Title: ELK4 (ETS domain-containing protein Elk-4), Homo sapiens [P28324]

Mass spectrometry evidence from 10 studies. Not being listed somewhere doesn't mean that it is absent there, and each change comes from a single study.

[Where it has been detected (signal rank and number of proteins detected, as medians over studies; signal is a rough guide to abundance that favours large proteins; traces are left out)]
• T-ALL cells [#4300 of 7500 (1 study)]
• CD4+ T cells [#4900 of 7700 (1 study)]
• MCF7 cells [#5200 of 7800 (1 study)]

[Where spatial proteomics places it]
• nucleus [NCI-H1568 cells, NCI-H2009 cells]

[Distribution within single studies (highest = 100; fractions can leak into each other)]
• HCC1569 cells 100, MCF7 cells 99, HCC70 cells 95, LCC2 cells 82, down to HCC1187 cells 52
• MCF7 cells 100, T47D cells 76, BT-20 cells 60, MDA-MB-157 cells 54, down to HCC1419 cells 46

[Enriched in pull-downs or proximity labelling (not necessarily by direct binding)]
• streptavidin pull-downs of biotinylated proteins from human A375 melanoma cells expressing TurboID-HMGB2 vs streptavidin pull-downs of biotinylated proteins from human A375 melanoma cells expressing nuclear-localized TurboID | TurboID-HMGB2 pull-down vs nuclear-localized TurboID control | 2.1× (n=3)

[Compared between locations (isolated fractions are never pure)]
• Homo sapiens CD4+ T cells | nucleus vs cytosol, resting cells | 3.5× higher (n=3)

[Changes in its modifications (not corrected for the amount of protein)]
• S180 phosphorylation (P28324): human BL-2 Burkitt lymphoma cells | 30 min anti-IgM stimulation vs unstimulated, both with DMSO solvent | 1.3× higher (n=2)
• S180 phosphorylation (P28324): human cardiac myocytes (HCM) in culture | 10% serum (10 min) vs untreated | 3.3× higher (n=4)
• S180 phosphorylation (P28324): human HCT116 cells | Salmonella infection (30 min) vs uninfected | 2.6× higher (n=3)
• S180 phosphorylation (P28324): human HCT116 cells | Salmonella infection (2 h) vs uninfected | 2.4× higher (n=3)
• S230 phosphorylation (P28324): human DLD-1 cells | 10% serum (10 min) vs untreated | 11× higher (n=4)
• S425 phosphorylation (P28324): human DLD-1 cells | 10% serum (10 min) vs untreated | 2.2× higher (n=4)